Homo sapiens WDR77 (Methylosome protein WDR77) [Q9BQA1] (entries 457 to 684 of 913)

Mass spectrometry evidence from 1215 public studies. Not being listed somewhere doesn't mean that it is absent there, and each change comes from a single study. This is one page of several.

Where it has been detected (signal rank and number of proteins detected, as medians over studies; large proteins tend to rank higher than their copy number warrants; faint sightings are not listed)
- Hs 578T cells  no. 2100 of 5500 (1 study)
- H1792 cells  no. 1500 of 2900 (1 study)
- white matter  no. 2000 of 5200 (2 studies, 720 to 3400)
- MCF7-TR cells  no. 1600 of 3100 (1 study)
- 786-O cells  no. 1300 of 2200 (1 study)
- SNU-C5 cells (Homo sapiens with Escherichia coli)  no. 2700 of 9100 (1 study)
- SEM cells  no. 2500 of 8100 (1 study)
- LNCaP-abl cells  no. 1200 of 1900 (1 study)
- Purkinje cells  no. 1600 of 3400 (1 study)
- dermal fibroblasts  no. 2100 of 5700 (9 studies, middle half 1800 to 2200)
- frontal cortex  no. 2100 of 5500 (2 studies, 2000 to 2200)
- Expi293F cells  no. 1700 of 3400 (1 study)
- OCI-AML5 cells  no. 2200 of 5900 (1 study)
- temporal artery  no. 1800 of 4200 (1 study)
- HGEK-16 gingival keratinocytes (Homo sapiens with Aggregatibacter actinomycetemcomitans)  no. 1600 of 3300 (1 study)
- vertebra  no. 2200 of 5700 (1 study)
- colorectal tumor  no. 2000 of 5100 (4 studies, 1900 to 2200)
- right ventricle myocardium  no. 1500 of 2600 (1 study)
- cancer cell lines  no. 2400 of 6900 (2 studies, 2000 to 2800)
- Huh7 cells (Homo sapiens with Dengue virus)  no. 1200 of 1800 (1 study)
- U251 cells  no. 2100 of 5400 (3 studies, 810 to 2200)
- endometrium  no. 1800 of 4000 (1 study)
- soleus muscle  no. 2000 of 4700 (2 studies, 1700 to 2200)
- endothelial cells  no. 1900 of 4300 (1 study)
- tumor interstitial fluid  no. 1400 of 2200 (1 study)
- iPSC-derived cardiac cells  no. 2400 of 6800 (1 study)
- right atrial appendage  no. 1800 of 3900 (1 study)
- fibroblasts  no. 2400 of 6800 (5 studies, 1100 to 4300)
- monocyte-derived mature dendritic cells  no. 1800 of 3900 (1 study)
- kidney organoids  no. 1800 of 3800 (2 studies, 1600 to 2100)
- iPSC-derived neuronal cells  no. 2600 of 7600 (1 study)
- ovarian clear cell carcinoma cells  no. 2300 of 6100 (1 study)
- NALM-6 cells  no. 2700 of 8100 (1 study)
- oocytes  no. 1300 of 1900 (1 study)
- fibroblasts (Homo sapiens with human cytomegalovirus)  no. 2400 of 6600 (1 study)
- breast  no. 2400 of 6600 (2 studies, 1800 to 3000)
- pluripotent stem cell-derived neurons  no. 1900 of 4100 (1 study)
- intestinal epithelial cell monolayers  no. 2200 of 5500 (1 study)
- dermal microvascular endothelial cells  no. 2400 of 6700 (2 studies, 730 to 4100)
- gingival fibroblasts (Homo sapiens with Human alphaherpesvirus 1)  no. 2100 of 5200 (1 study)
- amniotic fluid cells  no. 1600 of 2700 (1 study)
- left ventricle  no. 2200 of 5600 (4 studies, 2000 to 3100)
- PNT1A cells  no. 2200 of 5300 (1 study)
- cerebral cortex  no. 2200 of 5500 (4 studies, 1500 to 3600)
- stratum corneum  no. 1800 of 3500 (1 study)
- NCI-H838 cells  no. 1700 of 3100 (1 study)
- cervical squamous cell carcinoma cells  no. 2400 of 6300 (1 study)
- HGEK-16 gingival keratinocytes  no. 1700 of 3100 (1 study)
- LNCaP AI cells  no. 2500 of 6700 (1 study)
- CD4+ T cells  no. 2700 of 7700 (2 studies, 1800 to 3600)
- pancreatic tumor  no. 2800 of 8200 (2 studies, 2700 to 2800)
- LM2 cells  no. 2600 of 7400 (1 study)
- bone marrow mesenchymal progenitor cells  no. 1800 of 3500 (1 study)
- high-grade glioma  no. 1800 of 3500 (2 studies, 1400 to 2200)
- retina  no. 2000 of 4100 (2 studies, 1200 to 2700)
- PL-21 cells  no. 2300 of 5700 (1 study)
- hepatic stellate cells  no. 2500 of 6400 (1 study)
- pancreatic duct-like organoids  no. 2200 of 5200 (2 studies, 2000 to 2400)
- WI-38 cells  no. 1500 of 2500 (1 study)
- craniopharyngioma  no. 1800 of 3600 (1 study)
- SKM-1 cells  no. 2400 of 6000 (1 study)
- myoblasts  no. 1800 of 3400 (1 study)
- memory T cells  no. 2300 of 5500 (1 study)
- HFFF2 cells (Homo sapiens with Human betaherpesvirus 5)  no. 2500 of 6800 (1 study)
- cerebellum  no. 1800 of 3300 (2 studies, 1400 to 2100)
- EBC-1 cells  no. 2600 of 7100 (1 study)
- MD55A3 cells  no. 2700 of 7700 (1 study)
- pancreatic islets  no. 2400 of 5800 (2 studies, 1500 to 3300)
- lung  no. 2400 of 5800 (5 studies, 1600 to 3000)
- SNU-C5 cells  no. 2800 of 8000 (1 study)
- Capan-2 cells  no. 1500 of 2400 (3 studies, 1200 to 2100)
- SET-2 cells  no. 2400 of 5900 (1 study)
- mammary epithelial and breast cancer cell lines  no. 2100 of 4300 (1 study)
- liver sinusoidal endothelial cells  no. 2600 of 6800 (1 study)
- Huh7 cells (Homo sapiens with MERS coronavirus)  no. 2600 of 6900 (1 study)
- coronary artery smooth muscle cells  no. 1900 of 3600 (2 studies, 1700 to 2100)
- stem cell-derived cardiomyocyte aggregates  no. 2000 of 4000 (1 study)
- CD8+ T cell clones  no. 1700 of 2800 (1 study)
- Calu-3 cells (Homo sapiens with Severe acute respiratory syndrome coronavirus 2)  no. 2700 of 7400 (4 studies, 1700 to 4100)
- heart  no. 2100 of 4200 (3 studies, 1800 to 2200)
- H1688 cells  no. 1500 of 2200 (1 study)
- iPSC-derived macrophages  no. 2300 of 5300 (3 studies, 2100 to 2400)
- bone marrow mesenchymal stromal cells  no. 2200 of 4800 (2 studies, 1300 to 3100)
- OE19 cells  no. 1800 of 3200 (1 study)
- pancreas  no. 2500 of 6300 (2 studies, 1800 to 3300)
- DKFZ-BT66 cells  no. 2400 of 5700 (1 study)
- macrophages  no. 1900 of 3600 (2 studies, 1300 to 2500)
- MDA-MB-468 cells  no. 2400 of 5600 (5 studies, 1600 to 3900)
- Calu-3 cells  no. 2800 of 7400 (2 studies, 1800 to 3700)
- kidney  no. 2100 of 4200 (4 studies, 1800 to 2400)
- A-498 cells  no. 2400 of 5300 (2 studies, 1300 to 3400)
- ovarian carcinoma  no. 2100 of 4400 (1 study)
- MCF7 and T47D cells  no. 2800 of 7400 (1 study)
- 451Lu cells  no. 2000 of 4000 (1 study)
- LN-18 cells  no. 1500 of 2300 (1 study)
- skeletal muscle myotubes  no. 1900 of 3400 (2 studies, 1500 to 2300)
- naive T cells  no. 2400 of 5400 (1 study)
- ERα-CALUX cells  no. 2200 of 4700 (1 study)
- AsPC-1 cells  no. 2100 of 4000 (3 studies, 1500 to 4100)
- myocardium  no. 1700 of 2800 (1 study)
- skin  no. 1900 of 3400 (7 studies, 400 to 3300)
- PeTa cells  no. 2000 of 3700 (1 study)
- thymus  no. 1800 of 3100 (1 study)
- Huh-7 Lunet cells  no. 1700 of 2700 (1 study)
- pelvis  no. 2400 of 5400 (1 study)
- C3A cells  no. 1900 of 3400 (1 study)
- SKOV3-IP1 cells  no. 2600 of 6300 (1 study)
- 2-cell embryo  no. 2600 of 6100 (1 study)
- BT-20 cells  no. 2600 of 6000 (2 studies, 1100 to 4000)
- breast tumor  no. 2200 of 4400 (6 studies, 1200 to 3000)
- lung tumor  no. 2500 of 5700 (4 studies, 1400 to 3200)
- peripheral blood leukemia cells  no. 2500 of 5600 (3 studies, 2200 to 2600)
- NCI-H1568 cells  no. 2800 of 7200 (1 study)
- PL45 cells  no. 1700 of 2500 (1 study)
- T2 cells  no. 2300 of 4700 (1 study)
- WM-266-4 cells  no. 1700 of 2500 (1 study)
- THP-1 cells (Homo sapiens with Mycobacterium marinum)  no. 1800 of 3100 (1 study)
- breast cell lines  no. 1600 of 2300 (1 study)
- colon mucosa  no. 2200 of 4200 (3 studies, 1800 to 2600)
- HaCaT cells (Homo sapiens with Human alphaherpesvirus 1)  no. 2600 of 5800 (1 study)
- luminal progenitor cells  no. 2600 of 5800 (1 study)
- iPSC-derived astrocytes (Homo sapiens with JC polyomavirus)  no. 2900 of 7600 (1 study)
- embryoid bodies  no. 2900 of 7200 (1 study)
- Huh7 cells (Homo sapiens with Severe acute respiratory syndrome coronavirus 2)  no. 3000 of 7600 (1 study)
- gastric cancer cell lines  no. 2900 of 7500 (1 study)
- teratoma  no. 2000 of 3400 (1 study)
- sensorimotor cortex  no. 1900 of 3200 (1 study)
- pancreatic tumor epithelium  no. 1900 of 3200 (1 study)
- adipose-derived stem cells  no. 1900 of 3100 (1 study)
- myoblasts (Homo sapiens with Zika virus)  no. 2000 of 3300 (1 study)
- MKL-1 cells (Homo sapiens with Merkel cell polyomavirus)  no. 2100 of 3900 (1 study)
- HMC3 cells  no. 3100 of 8100 (2 studies, 1800 to 4300)
- urothelial tumoroids  no. 2100 of 3800 (1 study)
- DAOY cells  no. 2600 of 5900 (2 studies, 520 to 4800)
- CuFi-5 cells  no. 2100 of 3700 (1 study)
- frontal lobe  no. 1900 of 3000 (1 study)
- PEO1 cells  no. 2700 of 6300 (1 study)
- temporal cortex  no. 2400 of 4800 (2 studies, 2200 to 2600)
- meninges  no. 1900 of 3100 (1 study)
- WaGa cells (Homo sapiens with Merkel cell polyomavirus)  no. 2200 of 4200 (1 study)
- liver  no. 2400 of 4900 (13 studies, middle half 2300 to 2600)
- middle temporal gyrus  no. 2000 of 3200 (1 study)
- midbrain organoids  no. 2300 of 4400 (2 studies, 1100 to 3600)
- pericytes  no. 2800 of 6500 (1 study)
- MOLT-4 cells  no. 2600 of 5600 (2 studies, 2600 to 2700)
- SeAx cells  no. 2100 of 3500 (1 study)
- differentiated neural progenitor cells  no. 2700 of 5900 (1 study)
- Ishikawa cells  no. 2600 of 5400 (2 studies, 1600 to 3600)
- hepatic progenitor cells  no. 2100 of 3400 (1 study)
- monocyte-derived mature dendritic cells (Homo sapiens with Human alphaherpesvirus 1)  no. 2200 of 3900 (1 study)
- right atrium  no. 2600 of 5300 (1 study)
- tear fluid  no. 2000 of 3200 (2 studies, 1900 to 2100)
- RERF-LC-KJ cells  no. 2100 of 3300 (1 study)
- myotubes  no. 2100 of 3500 (2 studies, 1400 to 2900)
- MRC-5 cells (Homo sapiens with Simian adenovirus Y25 with Severe acute respiratory syndrome coronavirus 2)  no. 2800 of 5900 (1 study)
- HFFF2 cells  no. 3000 of 6700 (1 study)
- A549 cells (Homo sapiens with Simian adenovirus Y25 with Severe acute respiratory syndrome coronavirus 2)  no. 2900 of 6400 (1 study)
- brain  no. 2500 of 4700 (3 studies, 1400 to 2500)
- trophectoderm stem cells  no. 2000 of 3000 (1 study)
- UPMM3 cells  no. 2100 of 3200 (1 study)
- mature monocyte-derived dendritic cells (Homo sapiens with human herpesvirus 1)  no. 2200 of 3800 (1 study)
- hepatocytes  no. 2300 of 4100 (5 studies, 2100 to 3600)
- thyroid gland  no. 2300 of 4100 (2 studies, 2300 to 2400)
- hippocampal graft (Homo sapiens with Mus musculus)  no. 3200 of 7600 (1 study)
- OMM2.3 cells  no. 2100 of 3300 (1 study)
- interventricular septum  no. 2700 of 5400 (1 study)
- nasal epithelium ALI culture (Homo sapiens with Severe acute respiratory syndrome coronavirus 2)  no. 2400 of 4300 (1 study)
- foreskin fibroblasts  no. 2600 of 5100 (2 studies, 1500 to 3800)
- T-ALL cells  no. 3200 of 7500 (1 study)
- MRC-5 cells  no. 2800 of 5900 (1 study)
- left atrium  no. 2700 of 5300 (1 study)
- heart left ventricle  no. 2800 of 5600 (2 studies, 1700 to 3900)
- osteosarcoma cells  no. 3100 of 7100 (1 study)
- 1BR3-hTERT cells  no. 3200 of 7400 (1 study)
- colon  no. 2500 of 4600 (4 studies, 2300 to 2700)
- NLF cells  no. 2200 of 3600 (1 study)
- low-grade serous ovarian carcinoma cell lines  no. 2800 of 5500 (1 study)
- Panc 10.05 cells  no. 2800 of 5500 (1 study)
- U1 cells (Homo sapiens with Human immunodeficiency virus 1)  no. 3000 of 6400 (1 study)
- nasal epithelium ALI culture  no. 2500 of 4300 (1 study)
- pericytes (Homo sapiens with Human immunodeficiency virus 1 with Severe acute respiratory syndrome coronavirus 2)  no. 3100 of 6500 (1 study)
- Caco-2 cells (Homo sapiens with Severe acute respiratory syndrome coronavirus 2)  no. 2700 of 5200 (3 studies, 1700 to 3100)
- naive pluripotent stem cells  no. 2500 of 4300 (1 study)
- HK-2 cells (Homo sapiens with Severe acute respiratory syndrome coronavirus 2)  no. 2500 of 4300 (1 study)
- occipital artery  no. 2500 of 4200 (1 study)
- mesangial cells  no. 3200 of 6800 (1 study)
- KMS-34 cells  no. 2600 of 4700 (1 study)
- pericytes (Homo sapiens with Severe acute respiratory syndrome coronavirus 2)  no. 3100 of 6500 (1 study)
- urinary bladder  no. 2600 of 4600 (1 study)
- neutrophils  no. 2800 of 5000 (1 study)
- stem cell-derived cerebral organoids  no. 2900 of 5600 (1 study)
- astrocytes (Homo sapiens with Severe acute respiratory syndrome coronavirus 2)  no. 2900 of 5600 (1 study)
- peripheral blood leukocytes  no. 2500 of 4100 (1 study)
- astrocytes (Homo sapiens with Human immunodeficiency virus 1 with Severe acute respiratory syndrome coronavirus 2)  no. 2900 of 5600 (1 study)
- bone marrow mesenchymal stem cells  no. 2900 of 5500 (2 studies, 2100 to 3800)
- GP2d cells  no. 3100 of 6200 (1 study)
- exocrine pancreas parenchyma  no. 3000 of 5900 (1 study)
- metastatic pancreatic ductal adenocarcinoma tumor  no. 3300 of 7000 (1 study)
- peripheral blood mononuclear cells  no. 3200 of 6300 (3 studies, 1400 to 3800)
- liver spheroids  no. 3100 of 5900 (1 study)
- intermediate monocytes  no. 2600 of 4100 (1 study)
- mature monocyte-derived dendritic cells  no. 2500 of 3800 (1 study)
- giant cell tumor of bone cells  no. 3400 of 7000 (1 study)
- QH cells  no. 2400 of 3500 (1 study)
- HFFF-TERT fibroblasts (Homo sapiens with Vaccinia virus)  no. 3400 of 6900 (2 studies, 3300 to 3500)
- RCC4 cells  no. 3200 of 6300 (1 study)
- bone marrow plasma cells  no. 2600 of 3900 (1 study)
- kidney cortex  no. 3200 of 6200 (1 study)
- OKF6/TERT1 cells  no. 2600 of 4100 (1 study)
- HFFF-TERT fibroblasts  no. 3400 of 6900 (2 studies, 3300 to 3500)
- renal proximal tubular epithelial cells  no. 3600 of 7500 (1 study)
- kidney tubules  no. 2900 of 5000 (1 study)
- MEL202 R625G-DEG cells  no. 3700 of 7900 (1 study)
- blood neutrophils  no. 2700 of 4300 (5 studies, 1900 to 2900)
- CD4+CCR6+ T cells  no. 2900 of 5000 (1 study)
- peripheral blood AML blasts  no. 3100 of 5500 (1 study)
- temporal lobe  no. 2600 of 3800 (1 study)
- SiHa cells (Homo sapiens with Human papillomavirus type 16)  no. 2600 of 3900 (1 study)
- iPSC-derived neural cells  no. 3800 of 8300 (1 study)
- bile duct  no. 2800 of 4600 (1 study)
- ARPE-19 cells  no. 3400 of 6600 (2 studies, 2000 to 4800)
- KM12L4a cells  no. 3200 of 5600 (1 study)
- mature monocyte-derived dendritic cells (Homo sapiens with human herpesvirus 2)  no. 2600 of 3800 (1 study)
- A549-hACE2 cells (Homo sapiens with Severe acute respiratory syndrome coronavirus 2)  no. 3400 of 6700 (1 study)
- NBL-S cells  no. 2600 of 3900 (1 study)
- CD8+ CAR-T cells  no. 3400 of 6400 (1 study)
- pancreatic stroma  no. 3100 of 5300 (1 study)
- renal proximal tubular epithelial cells (Homo sapiens with BK polyomavirus)  no. 3700 of 7500 (1 study)